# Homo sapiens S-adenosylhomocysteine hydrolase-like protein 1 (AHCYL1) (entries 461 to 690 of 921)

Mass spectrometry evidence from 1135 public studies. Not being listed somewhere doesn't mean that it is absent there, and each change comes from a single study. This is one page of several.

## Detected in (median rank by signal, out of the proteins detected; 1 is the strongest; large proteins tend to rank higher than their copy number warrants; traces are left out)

- BT40 cells	#1700 of 4600 (1 study)
- CD4+ CAR-T cells	#1800 of 5100 (1 study)
- myocardium	#1300 of 2800 (1 study)
- MDA-MB-415 cells	#1600 of 4000 (1 study)
- KGN cells	#1600 of 4100 (3 studies, 1400 to 1700)
- KYSE-270 cells	#2300 of 8300 (1 study)
- skeletal muscle fibers	#1300 of 2800 (2 studies, 1200 to 1400)
- HL-60 cells	#1900 of 5700 (3 studies, 1500 to 3400)
- meibomian gland carcinoma cells	#1500 of 3800 (1 study)
- adipocytes	#1500 of 3700 (2 studies, 230 to 2800)
- fibroblasts (Homo sapiens with Murine respirovirus)	#2100 of 7300 (1 study)
- cytotrophoblast progenitor cells	#1400 of 2900 (1 study)
- monocyte-derived dendritic cells	#1200 of 2100 (1 study)
- intestine	#1200 of 2400 (2 studies, 870 to 1600)
- coronary artery endothelial cells	#1600 of 3900 (2 studies, 890 to 2300)
- colon cancer cells	#2000 of 6100 (1 study)
- ME-1 cells	#1900 of 5800 (1 study)
- diffuse intrinsic pontine glioma cells	#1500 of 3300 (1 study)
- Merkel cell carcinoma xenograft tumor (Homo sapiens with Mus musculus)	#2600 of 11000 (1 study)
- MCF10A cells	#1900 of 5600 (9 studies, middle half 1400 to 2600)
- meninges	#1200 of 2400 (1 study)
- astrocytes	#1600 of 4000 (2 studies, 760 to 2500)
- stem cell-derived islets	#1700 of 4700 (1 study)
- testis	#1900 of 5700 (1 study)
- AsPC-1 cells	#1700 of 4600 (2 studies, 1200 to 2300)
- EBC-1 cells	#2200 of 7100 (1 study)
- OCI-AML3 cells	#1800 of 5200 (2 studies, 1600 to 2100)
- OMM2.5 cells	#1500 of 3400 (1 study)
- HFFF2 cells (Homo sapiens with Human betaherpesvirus 5)	#2100 of 6800 (1 study)
- CD34+ bone marrow cells	#1600 of 4100 (1 study)
- SD-1 cells	#1900 of 5700 (1 study)
- PeTa cells	#1600 of 3700 (1 study)
- ovarian clear cell carcinoma cells	#2000 of 6100 (1 study)
- hTERT RPE-1 cells	#2300 of 7800 (2 studies, 1000 to 3500)
- myotubes	#1600 of 3700 (2 studies, 1400 to 1700)
- liver spheroids	#2000 of 5900 (1 study)
- CHME3 cells	#1600 of 3800 (1 study)
- Huh7 cells (Homo sapiens with Zika virus)	#1100 of 1800 (1 study)
- HCT116 cells	#2000 of 5900 (24 studies, middle half 1700 to 2700)
- endothelial colony forming cells	#2400 of 8300 (1 study)
- Huh7 cells (Homo sapiens with Dengue virus)	#1100 of 1800 (1 study)
- CD4+CCR6+ T cells	#1900 of 5000 (1 study)
- bronchial epithelial cells (Homo sapiens with Severe acute respiratory syndrome coronavirus 2)	#1900 of 5400 (1 study)
- MV4-11 cells	#2100 of 6300 (6 studies, 1300 to 2700)
- iPSC-derived myoblasts	#2000 of 5700 (1 study)
- thyroid	#1200 of 1900 (3 studies, 610 to 1200)
- SU-DIPGXIII cells	#1400 of 2600 (1 study)
- H1299 cells	#2300 of 7300 (3 studies, 1800 to 3100)
- glioma stem cells	#2200 of 7000 (3 studies, 880 to 2700)
- bronchial epithelial cells (Homo sapiens with Severe acute respiratory syndrome-related coronavirus)	#2000 of 5400 (1 study)
- IMR-32 cells	#1500 of 3200 (1 study)
- urothelial cells	#2300 of 7500 (1 study)
- HEK293 Flp-In cells	#2500 of 8400 (1 study)
- sonicate fluid	#1400 of 2700 (1 study)
- oral squamous cell carcinoma	#1800 of 4600 (1 study)
- placenta	#1100 of 1600 (1 study)
- Burkitt lymphoma tumor	#1900 of 4900 (1 study)
- lymphoma cell lines	#2600 of 9100 (1 study)
- ChiPS4 cells	#1700 of 3900 (1 study)
- iPSC-derived dopaminergic neurons	#2500 of 8800 (1 study)
- HepG2 cells	#2300 of 7000 (16 studies, middle half 1800 to 2700)
- heart left ventricle	#2200 of 6800 (2 studies, 2000 to 2400)
- SKM-1 cells	#2100 of 6000 (1 study)
- trophectoderm stem cells	#1500 of 3000 (1 study)
- MCF7-TR cells	#1500 of 3100 (1 study)
- iPSC-derived cardioids	#1800 of 4600 (1 study)
- motor cortex	#1500 of 3000 (1 study)
- D283 Med cells	#2700 of 9600 (1 study)
- left atrium	#2000 of 5300 (1 study)
- bronchial epithelial cells	#2000 of 5500 (1 study)
- THP-1 cells (Homo sapiens with Mycobacterium marinum)	#1500 of 3100 (1 study)
- U937 cells	#2000 of 5400 (6 studies, 1500 to 2900)
- urothelial cells (Homo sapiens with BK polyomavirus)	#2400 of 7500 (1 study)
- DKFZ-BT66 cells	#2100 of 5700 (1 study)
- HMy2.C1R cells	#2400 of 7700 (1 study)
- OVCAR-8 cells	#2200 of 6300 (2 studies)
- N/TERT keratinocytes	#1900 of 4700 (1 study)
- umbilical vein endothelial cells	#2100 of 5900 (3 studies, 1600 to 2700)
- neural stem cells	#2500 of 8400 (2 studies, 1100 to 4000)
- EOL-1 cells	#2100 of 5900 (1 study)
- coronary artery smooth muscle cells	#1700 of 3600 (2 studies, 1600 to 1700)
- AML cells	#2100 of 5700 (3 studies, 1800 to 2400)
- podocytes	#1500 of 2900 (1 study)
- WaGa cells (Homo sapiens with Merkel cell polyomavirus)	#1800 of 4200 (1 study)
- paraganglioma	#1700 of 3500 (1 study)
- breast cell lines	#1400 of 2300 (1 study)
- germinal vesicle oocytes	#2200 of 6000 (1 study)
- OCI cells	#1500 of 2900 (1 study)
- Huh7 cells (Homo sapiens with Poliovirus)	#1200 of 1800 (1 study)
- iPSC-derived cardiac cells	#2400 of 6800 (1 study)
- peripheral blood AML blasts	#2100 of 5500 (1 study)
- Calu-3 cells (Homo sapiens with Severe acute respiratory syndrome coronavirus 2)	#2500 of 7400 (4 studies, 2300 to 4200)
- SK-BR-3 cells	#2200 of 5600 (3 studies, 1500 to 2500)
- iPSC-derived cardiomyocytes	#2300 of 6500 (3 studies, 890 to 2600)
- skeletal muscle	#1900 of 4200 (5 studies, 460 to 2400)
- alveolar type 2 epithelial cells	#1500 of 2600 (1 study)
- iPSC-derived neurons	#2400 of 6800 (6 studies, 1400 to 3900)
- OCI-AML5 cells	#2200 of 5900 (1 study)
- LS180 cells	#3000 of 11000 (1 study)
- iPSC-derived astrocytes	#2400 of 6800 (3 studies, 1000 to 3200)
- semen	#1200 of 1800 (1 study)
- HMEC-1 cells	#1700 of 3300 (1 study)
- C-28/I2 cells	#1800 of 3800 (1 study)
- PLB-985 cells	#2300 of 5900 (1 study)
- cardiac fibroblasts	#1700 of 3200 (2 studies, 1400 to 1900)
- Expi293F cells	#1700 of 3400 (1 study)
- 293T cells	#2200 of 5400 (2 studies, 1100 to 3200)
- HUVEC	#2700 of 8500 (3 studies, 820 to 2800)
- left ventricle	#2300 of 6200 (3 studies, 2000 to 3500)
- HFF-1 cells (Homo sapiens with Monkeypox virus)	#1600 of 3000 (1 study)
- peripheral blood mononuclear cells	#2400 of 6300 (3 studies, 1300 to 2900)
- stem cell-derived cardiomyocyte aggregates	#1900 of 4000 (1 study)
- BJ-5ta cells	#2400 of 6400 (1 study)
- Huh7 xenograft tumor (Homo sapiens with Mus musculus)	#2000 of 4400 (1 study)
- bile duct	#2100 of 4600 (1 study)
- embryonic stem cells	#2600 of 7100 (6 studies, 1100 to 4500)
- dermal microvascular endothelial cells	#2500 of 6700 (2 studies, 1900 to 3100)
- pericytes	#2500 of 6500 (1 study)
- subcutaneous adipose tissue	#1900 of 3900 (3 studies, 890 to 2700)
- hepatocytes	#2000 of 4000 (6 studies, 550 to 3100)
- HCC1937 cells	#2000 of 4100 (1 study)
- SIG-M5 cells	#2400 of 5800 (1 study)
- astrocytes (Homo sapiens with Severe acute respiratory syndrome coronavirus 2)	#2300 of 5600 (1 study)
- AGS cells	#2300 of 5300 (3 studies, 2200 to 2600)
- medulloblastoma	#2700 of 7700 (2 studies, 2600 to 2900)
- cancer-associated fibroblasts	#2600 of 6700 (2 studies, 930 to 4200)
- femoral artery	#1900 of 3600 (1 study)
- SeAx cells	#1900 of 3500 (1 study)
- NB4 cells	#2400 of 6000 (1 study)
- blood platelets	#1900 of 3700 (2 studies, 1800 to 2000)
- low-grade serous ovarian cancer cells	#1800 of 3400 (1 study)
- SU.86.86 cells	#2800 of 7900 (1 study)
- soleus muscle	#2200 of 4700 (2 studies, 2000 to 2300)
- lung endothelial cells	#2900 of 8500 (1 study)
- TT cells	#2900 of 8100 (1 study)
- SNU-C5 cells (Homo sapiens with Escherichia coli)	#3100 of 9100 (1 study)
- adrenal medulla	#1600 of 2400 (1 study)
- Mono-Mac-6 cells	#2500 of 6000 (1 study)
- brain endothelial cells	#3000 of 8500 (1 study)
- iPSC-derived neural cells	#2900 of 8300 (1 study)
- MD55A3 cells	#2800 of 7700 (1 study)
- SCC61 cells	#1900 of 3300 (1 study)
- spleen	#1800 of 3200 (1 study)
- aortic endothelial cells	#3000 of 8600 (1 study)
- DKFZ-BT40 cells	#2400 of 5600 (1 study)
- A549 cells (Homo sapiens with Severe acute respiratory syndrome coronavirus 2)	#2500 of 6000 (2 studies, 1700 to 3300)
- medulloblastoma tumor	#3000 of 8300 (1 study)
- HPDE cells	#1600 of 2500 (1 study)
- HFFF-TERT fibroblasts (Homo sapiens with Human betaherpesvirus 5)	#2700 of 7000 (2 studies, 1700 to 3800)
- anus	#1700 of 2600 (1 study)
- K562 cells	#2700 of 6500 (18 studies, middle half 1800 to 2900)
- acute myeloid leukemia cells	#2200 of 4300 (1 study)
- HEL cells	#2400 of 5500 (1 study)
- blood outgrowth endothelial cells	#3000 of 8300 (1 study)
- heart	#2200 of 4200 (1 study)
- OCI-Ly1 cells	#3000 of 7900 (1 study)
- SW1463 cells	#3100 of 8600 (1 study)
- SNU-C5 cells	#3000 of 8000 (1 study)
- HSMM-C3 cells	#2200 of 4100 (1 study)
- WM-266-4 cells	#1700 of 2500 (1 study)
- cardiac endothelial cells	#3100 of 8400 (1 study)
- iPSC-derived midbrain dopaminergic neurons	#2800 of 6800 (2 studies, 2600 to 2900)
- kidney endothelial cells	#3100 of 8500 (1 study)
- MM.1S cells	#2500 of 5600 (6 studies, 2100 to 4100)
- liver endothelial cells	#3100 of 8400 (1 study)
- fibroblasts (Homo sapiens with human cytomegalovirus)	#2800 of 6600 (1 study)
- tumor-associated macrophages	#2300 of 4700 (2 studies, 1400 to 3300)
- MM6 cells	#2600 of 5900 (1 study)
- K029A cells	#2800 of 6600 (1 study)
- CuFi-5 cells	#2100 of 3700 (1 study)
- NLF cells	#2100 of 3600 (1 study)
- hepatocyte-like cells	#2000 of 3300 (1 study)
- Huh7 cells (Homo sapiens with Severe acute respiratory syndrome coronavirus 2)	#3000 of 7600 (1 study)
- left ventricle myocardium	#1900 of 2800 (1 study)
- HEK293A cells	#2300 of 4400 (1 study)
- brain microvascular endothelial cells	#2500 of 5100 (4 studies, 2100 to 3300)
- RPMI-8226 cells	#2800 of 6200 (2 studies, 2500 to 3100)
- pericytes (Homo sapiens with Severe acute respiratory syndrome coronavirus 2)	#2900 of 6500 (1 study)
- 451Lu cells	#2200 of 4000 (1 study)
- LGG275 astrocytoma cells	#2600 of 5300 (1 study)
- H4 cells	#2500 of 5100 (1 study)
- pericytes (Homo sapiens with Human immunodeficiency virus 1 with Severe acute respiratory syndrome coronavirus 2)	#2900 of 6500 (1 study)
- AMO-1 cells	#2600 of 5300 (1 study)
- dermal lymphatic endothelial cells	#2400 of 4600 (1 study)
- MCF7 and T47D cells	#3100 of 7400 (1 study)
- 293T cells (Homo sapiens with Severe acute respiratory syndrome coronavirus 2)	#3100 of 7600 (1 study)
- mitral valve	#2000 of 3000 (1 study)
- cardiac organoids	#2200 of 3700 (1 study)
- astrocytes (Homo sapiens with Human immunodeficiency virus 1 with Severe acute respiratory syndrome coronavirus 2)	#2700 of 5600 (1 study)
- MDA-MB-231-LM2 cells	#2700 of 5600 (1 study)
- CD4+ T cells	#2600 of 5200 (4 studies, 990 to 3500)
- cardiac microtissue	#2100 of 3300 (1 study)
- cultured breast cell line	#3100 of 6900 (1 study)
- fibroblasts (Homo sapiens with Human betaherpesvirus 5)	#3100 of 6900 (1 study)
- NCI-H2030 cells	#2800 of 5600 (2 studies, 2300 to 3300)
- T2 cells	#2600 of 4700 (1 study)
- JSQ-3 cells	#2200 of 3300 (1 study)
- placental villi (Homo sapiens with Zika virus)	#2200 of 3200 (1 study)
- skin-derived mast cells	#2400 of 4100 (1 study)
- RH36 cells	#2500 of 4300 (1 study)
- naive pluripotent stem cells	#2500 of 4300 (1 study)
- HCT-15 cells	#2900 of 5900 (2 studies, 1900 to 4000)
- iPSC-derived neuronal cells	#3400 of 7600 (1 study)
- cancer cell lines	#3200 of 6900 (2 studies, 2400 to 4100)
- gastric cancer cell lines	#3300 of 7500 (1 study)
- Calu-3 cells	#3300 of 7400 (2 studies, 2200 to 4500)
- BxPC-3 cells	#2300 of 3400 (2 studies, 2200 to 2300)
- Caco-2 cells (Homo sapiens with Severe acute respiratory syndrome coronavirus 2)	#3100 of 6300 (2 studies, 1900 to 4300)
- blastocyst	#3000 of 5800 (1 study)
- AML blasts	#3000 of 5800 (2 studies, 1800 to 4200)
- MKL-1 cells (Homo sapiens with Merkel cell polyomavirus)	#2500 of 3900 (1 study)
- HGEK-16 gingival keratinocytes (Homo sapiens with Aggregatibacter aphrophilus with Aggregatibacter actinomycetemcomitans)	#2300 of 3300 (1 study)
- IMR-90 cells	#3500 of 7500 (1 study)
- intracellular in epithelial cells (Pseudomonas aeruginosa with Homo sapiens)	#2600 of 4200 (1 study)
- cultured adipocytes	#3200 of 6000 (1 study)
- pluripotent stem cells	#3100 of 5600 (1 study)
- A1847 cells	#2800 of 4400 (1 study)
- SNU-423 cells	#3500 of 6600 (1 study)
- interventricular septum	#3400 of 5400 (1 study)
- 1BR3-hTERT cells	#4100 of 7400 (1 study)
- 2-cell embryo	#3900 of 6100 (1 study)
- Hep3B2.1-7 cells	#4100 of 6600 (1 study)
- VL-17A cells	#4200 of 6100 (1 study)

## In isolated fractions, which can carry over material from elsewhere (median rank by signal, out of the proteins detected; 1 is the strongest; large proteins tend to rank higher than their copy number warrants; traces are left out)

- PC-3 cells, extracellular vesicles	#6 of 1000 (1 study)
- prefrontal cortex, extracellular vesicles	#31 of 820 (1 study)
- cerebrospinal fluid, extracellular vesicles	#25 of 470 (1 study)
- caudate nucleus, extracellular vesicles	#37 of 840 (1 study)
- T cells, extracellular vesicles	#33 of 560 (1 study)
- hippocampus, extracellular vesicles	#58 of 870 (1 study)
- COLO 205 cells, extracellular vesicles	#98 of 2100 (1 study)